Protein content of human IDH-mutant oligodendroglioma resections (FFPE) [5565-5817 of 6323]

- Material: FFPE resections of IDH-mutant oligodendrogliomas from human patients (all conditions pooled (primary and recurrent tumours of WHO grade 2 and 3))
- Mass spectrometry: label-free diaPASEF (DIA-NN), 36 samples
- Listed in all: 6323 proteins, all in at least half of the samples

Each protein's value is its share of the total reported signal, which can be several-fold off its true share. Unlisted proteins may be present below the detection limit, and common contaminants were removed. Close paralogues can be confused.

symbol,accession,name,amount (ppm),seen in
BCAT2,O15382,"Branched-chain-amino-acid aminotransferase, mitochondrial",19,33/36
TMEM128,Q5BJH2,Transmembrane protein 128,18,24/36
C9orf78,Q9NZ63,Splicing factor C9orf78,18,24/36
PSMG2,Q969U7,Proteasome assembly chaperone 2,18,29/36
ZNF787,Q6DD87,Zinc finger protein 787,18,25/36
MED12,Q93074,Mediator of RNA polymerase II transcription subunit 12,18,35/36
TYK2,P29597,Non-receptor tyrosine-protein kinase TYK2,18,24/36
SIPA1L2,Q9P2F8,Signal-induced proliferation-associated 1-like protein 2,18,27/36
JAKMIP2,Q96AA8,Janus kinase and microtubule-interacting protein 2,18,22/36
ABCC8,Q09428,ATP-binding cassette sub-family C member 8,18,21/36
MMP15,P51511,Matrix metalloproteinase-15,18,30/36
FXYD6,Q9H0Q3,FXYD domain-containing ion transport regulator 6,18,35/36
FUT11,Q495W5,GDP-fucose protein O-fucosyltransferase 4,18,27/36
NRDC,O43847,Nardilysin,18,35/36
SPTLC2,O15270,Serine palmitoyltransferase 2,18,33/36
CEP97,Q8IW35,Centrosomal protein of 97 kDa,18,33/36
POP4,O95707,Ribonuclease P protein subunit p29,18,27/36
WDR4,P57081,tRNA (guanine-N(7)-)-methyltransferase non-catalytic subunit WDR4,18,27/36
ELP4,Q96EB1,Elongator complex protein 4,18,27/36
NDE1,Q9NXR1,Nuclear distribution protein nudE homolog 1,18,29/36
ANKZF1,Q9H8Y5,tRNA endonuclease ANKZF1,18,26/36
CERT1,Q9Y5P4,Ceramide transfer protein,18,29/36
CBLB,Q13191,E3 ubiquitin-protein ligase CBL-B,18,26/36
ELP2,Q6IA86,Elongator complex protein 2,18,34/36
AFG1L,Q8WV93,AFG1-like ATPase,18,30/36
CGGBP1,Q9UFW8,CGG triplet repeat-binding protein 1,18,26/36
ACBD7,Q8N6N7,Acyl-CoA-binding domain-containing protein 7,18,19/36
GLCCI1,Q86VQ1,Glucocorticoid-induced transcript 1 protein,18,23/36
ACE,P12821,Angiotensin-converting enzyme,18,22/36
WDR46,O15213,WD repeat-containing protein 46,18,27/36
AKAP8L,Q9ULX6,A-kinase anchor protein 8-like,18,33/36
TESC,Q96BS2,Calcineurin B homologous protein 3,18,21/36
ZNHIT2,Q9UHR6,Zinc finger HIT domain-containing protein 2,18,21/36
TFB1M,Q8WVM0,"Dimethyladenosine transferase 1, mitochondrial",18,35/36
FAM98C,Q17RN3,Protein FAM98C,18,21/36
DENND6A,Q8IWF6,Protein DENND6A,18,25/36
CTSL,P07711,Procathepsin L,18,21/36
VANGL2,Q9ULK5,Vang-like protein 2,18,31/36
INPP5F,Q9Y2H2,Phosphatidylinositide phosphatase SAC2,18,28/36
BRD1,O95696,Bromodomain-containing protein 1,18,34/36
ZCCHC3,Q9NUD5,Zinc finger CCHC domain-containing protein 3,18,22/36
AKAP17A,Q02040,A-kinase anchor protein 17A,18,20/36
FHL3,Q13643,Four and a half LIM domains protein 3,18,25/36
MAK16,Q9BXY0,Protein MAK16 homolog,18,24/36
CYP7B1,O75881,Cytochrome P450 7B1,18,27/36
SUGP1,Q8IWZ8,SURP and G-patch domain-containing protein 1,18,25/36
YEATS4,O95619,YEATS domain-containing protein 4,18,27/36
EMSY,Q7Z589,BRCA2-interacting transcriptional repressor EMSY,18,29/36
SMC2,O95347,Structural maintenance of chromosomes protein 2,18,22/36
MIB1,Q86YT6,E3 ubiquitin-protein ligase MIB1,18,25/36
RETREG2,Q8NC44,Reticulophagy regulator 2,18,33/36
CRTC3,Q6UUV7,CREB-regulated transcription coactivator 3,17,32/36
SPATS2L,Q9NUQ6,SPATS2-like protein,17,25/36
PARP14,Q460N5,Protein mono-ADP-ribosyltransferase PARP14,17,29/36
FHOD1,Q9Y613,FH1/FH2 domain-containing protein 1,17,24/36
CADPS2,Q86UW7,Calcium-dependent secretion activator 2,17,23/36
NACC2,Q96BF6,Nucleus accumbens-associated protein 2,17,26/36
PID1,Q7Z2X4,"PTB-containing, cubilin and LRP1-interacting protein",17,31/36
APBB2,Q92870,Amyloid beta precursor protein binding family B member 2,17,30/36
SNX33,Q8WV41,Sorting nexin-33,17,20/36
DDX49,Q9Y6V7,Probable ATP-dependent RNA helicase DDX49,17,32/36
MRGBP,Q9NV56,MRG/MORF4L-binding protein,17,29/36
RAB3IP,Q96QF0,Rab-3A-interacting protein,17,31/36
COG3,Q96JB2,Conserved oligomeric Golgi complex subunit 3,17,34/36
APC2,O95996,Adenomatous polyposis coli protein 2,17,33/36
TOP3B,O95985,DNA topoisomerase 3-beta-1,17,20/36
MTFMT,Q96DP5,"Methionyl-tRNA formyltransferase, mitochondrial",17,24/36
KDM3A,Q9Y4C1,Lysine-specific demethylase 3A,17,21/36
SCARB1,Q8WTV0,Scavenger receptor class B member 1,17,23/36
MICOS13,Q5XKP0,MICOS complex subunit MIC13,17,27/36
PAK4,O96013,Serine/threonine-protein kinase PAK 4,17,18/36
INTS4,Q96HW7,Integrator complex subunit 4,17,35/36
DUSP14,O95147,Dual specificity protein phosphatase 14,17,21/36
MTG1,Q9BT17,Mitochondrial ribosome-associated GTPase 1,17,29/36
ARID2,Q68CP9,AT-rich interactive domain-containing protein 2,17,21/36
AIF1,P55008,Allograft inflammatory factor 1,17,35/36
MANEAL,Q5VSG8,"Glycoprotein endo-alpha-1,2-mannosidase-like protein",17,25/36
RRP1,P56182,Ribosomal RNA processing protein 1 homolog A,17,27/36
ELFN2,Q5R3F8,Protein phosphatase 1 regulatory subunit 29,17,30/36
RASAL2,Q9UJF2,Ras GTPase-activating protein nGAP,17,34/36
MEGF8,Q7Z7M0,Multiple epidermal growth factor-like domains protein 8,17,21/36
NDUFB11,Q9NX14,"NADH dehydrogenase [ubiquinone] 1 beta subcomplex subunit 11, mitochondrial",17,36/36
CDC27,P30260,Cell division cycle protein 27 homolog,17,33/36
RIMBP2,O15034,RIMS-binding protein 2,17,23/36
MMAA,Q8IVH4,"Methylmalonic aciduria type A protein, mitochondrial",17,36/36
INPP5D,Q92835,"Phosphatidylinositol 3,4,5-trisphosphate 5-phosphatase 1",17,30/36
PRPS2,P11908,Ribose-phosphate pyrophosphokinase 2,17,30/36
NPTXR,O95502,Neuronal pentraxin receptor,17,20/36
IGFBP7,Q16270,Insulin-like growth factor-binding protein 7,17,28/36
NFIC,P08651,Nuclear factor 1 C-type,17,18/36
GALNT16,Q8N428,Polypeptide N-acetylgalactosaminyltransferase 16,17,22/36
FAM118B,Q9BPY3,Protein FAM118B,17,21/36
PCOLCE,Q15113,Procollagen C-endopeptidase enhancer 1,17,23/36
ZNF362,Q5T0B9,Zinc finger protein 362,17,29/36
APBB1IP,Q7Z5R6,Amyloid beta A4 precursor protein-binding family B member 1-interacting protein,17,35/36
PLPPR4,Q7Z2D5,Phospholipid phosphatase-related protein type 4,17,30/36
NAT1,P18440,Arylamine N-acetyltransferase 1,17,20/36
ZCCHC8,Q6NZY4,Zinc finger CCHC domain-containing protein 8,17,21/36
ECE1,P42892,Endothelin-converting enzyme 1,17,33/36
SORCS3,Q9UPU3,VPS10 domain-containing receptor SorCS3,17,23/36
LMTK3,Q96Q04,Serine/threonine-protein kinase LMTK3,17,29/36
UCK1,Q9HA47,Uridine-cytidine kinase 1,17,27/36
SUFU,Q9UMX1,Suppressor of fused homolog,17,25/36
UPF3A,Q9H1J1,Regulator of nonsense transcripts 3A,17,24/36
MAP2K3,P46734,Dual specificity mitogen-activated protein kinase kinase 3,17,24/36
KCND3,Q9UK17,A-type voltage-gated potassium channel KCND3,17,21/36
TLE5,Q08117,TLE family member 5,17,19/36
CYP4F11,Q9HBI6,Cytochrome P450 4F11,17,19/36
LRRC75A,Q8NAA5,Leucine-rich repeat-containing protein 75A,17,26/36
CEACAM8,P31997,Cell adhesion molecule CEACAM8,17,30/36
ITM2B,Q9Y287,Integral membrane protein 2B,17,33/36
PLA2G4C,Q9UP65,Cytosolic phospholipase A2 gamma,17,29/36
TXNDC12,O95881,Thioredoxin domain-containing protein 12,16,28/36
YTHDC2,Q9H6S0,3'-5' RNA helicase YTHDC2,16,25/36
TRIM32,Q13049,E3 ubiquitin-protein ligase TRIM32,16,27/36
DOK3,Q7L591,Docking protein 3,16,24/36
SMARCB1,Q12824,SWI/SNF-related matrix-associated actin-dependent regulator of chromatin subfamily B member 1,16,34/36
PDE9A,O76083,"High affinity cGMP-specific 3',5'-cyclic phosphodiesterase 9A",16,21/36
OSGEPL1,Q9H4B0,"tRNA N6-adenosine threonylcarbamoyltransferase, mitochondrial",16,27/36
TSPYL1,Q9H0U9,Testis-specific Y-encoded-like protein 1,16,27/36
KIRREL1,Q96J84,Kin of IRRE-like protein 1,16,18/36
SERPINA7,P05543,Thyroxine-binding globulin,16,29/36
POLR1A,O95602,DNA-directed RNA polymerase I subunit RPA1,16,23/36
SPEN,Q96T58,Msx2-interacting protein,16,29/36
REPIN1,Q9BWE0,DNA-binding protein REPIN1,16,32/36
PHF3,Q92576,PHD finger protein 3,16,29/36
KATNAL1,Q9BW62,Katanin p60 ATPase-containing subunit A-like 1,16,29/36
MTTP,P55157,Microsomal triglyceride transfer protein large subunit,16,22/36
M6PR,P20645,Cation-dependent mannose-6-phosphate receptor,16,36/36
TGOLN2,O43493,Trans-Golgi network integral membrane protein 2,16,35/36
COX7A1,P24310,"Cytochrome c oxidase subunit 7A1, mitochondrial",16,25/36
FAM177A1,Q8N128,Protein FAM177A1,16,22/36
ANKRD17,O75179,Ankyrin repeat domain-containing protein 17,16,22/36
USP48,Q86UV5,Ubiquitin carboxyl-terminal hydrolase 48,16,32/36
PXMP4,Q9Y6I8,Peroxisomal membrane protein 4,16,26/36
KIAA2013,Q8IYS2,Uncharacterized protein KIAA2013,16,28/36
UNC80,Q8N2C7,Protein unc-80 homolog,16,25/36
KCNA6,P17658,Potassium voltage-gated channel subfamily A member 6,16,22/36
F3,P13726,Tissue factor,16,18/36
BLOC1S3,Q6QNY0,Biogenesis of lysosome-related organelles complex 1 subunit 3,16,34/36
CHI3L1,P36222,Chitinase-3-like protein 1,16,22/36
LYST,Q99698,Lysosomal-trafficking regulator,16,27/36
TIMM9,Q9Y5J7,Mitochondrial import inner membrane translocase subunit Tim9,16,36/36
TMEM63A,O94886,Mechanosensitive cation channel TMEM63A,16,23/36
DHX8,Q14562,ATP-dependent RNA helicase DHX8,16,29/36
CPD,O75976,Carboxypeptidase D,16,26/36
DNAJC3,Q13217,DnaJ homolog subfamily C member 3,16,28/36
DCAF11,Q8TEB1,DDB1- and CUL4-associated factor 11,16,30/36
SPRYD7,Q5W111,SPRY domain-containing protein 7,16,24/36
CAAP1,Q9H8G2,Caspase activity and apoptosis inhibitor 1,16,18/36
CIZ1,Q9ULV3,Cip1-interacting zinc finger protein,16,29/36
FDX1,P10109,"Adrenodoxin, mitochondrial",16,24/36
RAB32,Q13637,Ras-related protein Rab-32,16,19/36
AKAP9,Q99996,A-kinase anchor protein 9,16,32/36
BTBD8,Q5XKL5,BTB/POZ domain-containing protein 8,16,27/36
ITPRID2,P28290,Protein ITPRID2,16,27/36
PLCG2,P16885,"1-phosphatidylinositol 4,5-bisphosphate phosphodiesterase gamma-2",16,21/36
GNG3,P63215,Guanine nucleotide-binding protein G(I)/G(S)/G(O) subunit gamma-3,16,20/36
ABI3,Q9P2A4,ABI gene family member 3,16,24/36
FSD1L,Q9BXM9,FSD1-like protein,16,26/36
COMMD7,Q86VX2,COMM domain-containing protein 7,16,35/36
TMEM186,Q96B77,Transmembrane protein 186,16,22/36
CRB2,Q5IJ48,Protein crumbs homolog 2,16,32/36
CRBN,Q96SW2,Protein cereblon,16,30/36
CD109,Q6YHK3,CD109 antigen,16,21/36
MALSU1,Q96EH3,Mitochondrial assembly of ribosomal large subunit protein 1,16,28/36
UNG,P13051,Uracil-DNA glycosylase,16,22/36
BRINP3,Q76B58,BMP/retinoic acid-inducible neural-specific protein 3,16,24/36
PCSK1,P29120,Neuroendocrine convertase 1,16,21/36
MON1B,Q7L1V2,Vacuolar fusion protein MON1 homolog B,16,33/36
CTU1,Q7Z7A3,Cytoplasmic tRNA 2-thiolation protein 1,16,28/36
SH3RF1,Q7Z6J0,E3 ubiquitin-protein ligase SH3RF1,16,35/36
MAP3K7,O43318,Mitogen-activated protein kinase kinase kinase 7,16,34/36
HK3,P52790,Hexokinase-3,16,20/36
CBX7,O95931,Chromobox protein homolog 7,16,33/36
SEPSECS,Q9HD40,O-phosphoseryl-tRNA(Sec) selenium transferase,16,25/36
TRHDE,Q9UKU6,Thyrotropin-releasing hormone-degrading ectoenzyme,16,18/36
RNF2,Q99496,E3 ubiquitin-protein ligase RING2,16,22/36
STAT6,P42226,Signal transducer and activator of transcription 6,16,32/36
C1RL,Q9NZP8,Complement C1r subcomponent-like protein,16,23/36
IL17D,Q8TAD2,Interleukin-17D,16,19/36
KDM5A,P29375,Lysine-specific demethylase 5A,16,24/36
ZNRD2,O60232,Protein ZNRD2,16,32/36
VPS9D1,Q9Y2B5,VPS9 domain-containing protein 1,16,24/36
MVK,Q03426,Mevalonate kinase,16,22/36
DENND2B,P78524,DENN domain-containing protein 2B,16,28/36
OPA3,Q9H6K4,Optic atrophy 3 protein,16,31/36
MICALL1,Q8N3F8,MICAL-like protein 1,16,32/36
PCDHGB1,Q9Y5G3,Protocadherin gamma-B1,16,23/36
CNN1,P51911,Calponin-1,16,19/36
SCARA3,Q6AZY7,Scavenger receptor class A member 3,16,27/36
CIB1,Q99828,Calcium and integrin-binding protein 1,16,30/36
FDX2,Q6P4F2,"Ferredoxin-2, mitochondrial",16,25/36
IGF1R,P08069,Insulin-like growth factor 1 receptor,16,22/36
USP13,Q92995,Ubiquitin carboxyl-terminal hydrolase 13,16,20/36
PTAR1,Q7Z6K3,Protein prenyltransferase alpha subunit repeat-containing protein 1,16,20/36
MCM3AP,O60318,Germinal-center associated nuclear protein,16,23/36
ROBO2,Q9HCK4,Roundabout homolog 2,16,28/36
TMA16,Q96EY4,Translation machinery-associated protein 16,16,33/36
RAB3B,P20337,Ras-related protein Rab-3B,16,22/36
NKRF,O15226,NF-kappa-B-repressing factor,15,20/36
ZEB2,O60315,Zinc finger E-box-binding homeobox 2,15,28/36
MRPL2,Q5T653,Large ribosomal subunit protein uL2m,15,21/36
RABL2A/RABL2B,Q9UBK7,Rab-like protein 2A,15,20/36
SUSD2,Q9UGT4,Sushi domain-containing protein 2,15,33/36
CERS1,P27544,Ceramide synthase 1,15,31/36
UNC13D,Q70J99,Protein unc-13 homolog D,15,23/36
PUM3,Q15397,Pumilio homolog 3,15,27/36
CDC26,Q8NHZ8,Anaphase-promoting complex subunit CDC26,15,28/36
ZNF346,Q9UL40,Zinc finger protein 346,15,22/36
LPCAT2,Q7L5N7,Lysophosphatidylcholine acyltransferase 2,15,22/36
PCDHGA12,O60330,Protocadherin gamma-A12,15,24/36
PSME4,Q14997,Proteasome activator complex subunit 4,15,32/36
PCSK2,P16519,Neuroendocrine convertase 2,15,19/36
CDK1,P06493,Cyclin-dependent kinase 1,15,21/36
MGAT1,P26572,"Alpha-1,3-mannosyl-glycoprotein 2-beta-N-acetylglucosaminyltransferase",15,22/36
URB2,Q14146,Unhealthy ribosome biogenesis protein 2 homolog,15,26/36
CASP6,P55212,Caspase-6,15,25/36
CHPF,Q8IZ52,Chondroitin sulfate synthase 2,15,19/36
KANK2,Q63ZY3,KN motif and ankyrin repeat domain-containing protein 2,15,30/36
CGNL1,Q0VF96,Cingulin-like protein 1,15,18/36
MID1,O15344,E3 ubiquitin-protein ligase Midline-1,15,19/36
MRPS33,Q9Y291,Small ribosomal subunit protein mS33,15,31/36
SGCD,Q92629,Delta-sarcoglycan,15,25/36
FRMPD3,Q5JV73,FERM and PDZ domain-containing protein 3,15,32/36
NT5DC1,Q5TFE4,5'-nucleotidase domain-containing protein 1,15,25/36
SRSF12,Q8WXF0,Serine/arginine-rich splicing factor 12,15,27/36
YPEL5,P62699,Protein yippee-like 5,15,25/36
SLC41A3,Q96GZ6,Solute carrier family 41 member 3,15,32/36
PDZD2,O15018,PDZ domain-containing protein 2,15,29/36
PPP1R13L,Q8WUF5,RelA-associated inhibitor,15,29/36
CORO2A,Q92828,Coronin-2A,15,21/36
COL28A1,Q2UY09,Collagen alpha-1(XXVIII) chain,15,25/36
METTL1,Q9UBP6,tRNA (guanine-N(7)-)-methyltransferase,15,33/36
SLC24A2,Q9UI40,Sodium/potassium/calcium exchanger 2,15,20/36
BRD4,O60885,Bromodomain-containing protein 4,15,27/36
ABCA8,O94911,ABC-type organic anion transporter ABCA8,15,22/36
ETNPPL,Q8TBG4,Ethanolamine-phosphate phospho-lyase,15,18/36
DPYS,Q14117,Dihydropyrimidinase,15,19/36
DGAT1,O75907,Diacylglycerol O-acyltransferase 1,15,32/36
MAN1B1,Q9UKM7,"Endoplasmic reticulum mannosyl-oligosaccharide 1,2-alpha-mannosidase",15,21/36
FAM110B,Q8TC76,Protein FAM110B,15,23/36
DNAJC2,Q99543,DnaJ homolog subfamily C member 2,15,23/36
KHDRBS2,Q5VWX1,"KH domain-containing, RNA-binding, signal transduction-associated protein 2",15,18/36
PARN,O95453,Poly(A)-specific ribonuclease PARN,15,25/36
USP40,Q9NVE5,Ubiquitin carboxyl-terminal hydrolase 40,15,22/36
DPY19L1,Q2PZI1,Protein C-mannosyl-transferase DPY19L1,15,27/36
GYG2,O15488,Glycogenin-2,15,21/36
GPALPP1,Q8IXQ4,GPALPP motifs-containing protein 1,15,32/36
CPTP,Q5TA50,Ceramide-1-phosphate transfer protein,15,20/36
PWWP3A,Q2TAK8,PWWP domain-containing DNA repair factor 3A,15,33/36
DCHS1,Q96JQ0,Protocadherin-16,15,25/36
VPS37A,Q8NEZ2,Vacuolar protein sorting-associated protein 37A,15,36/36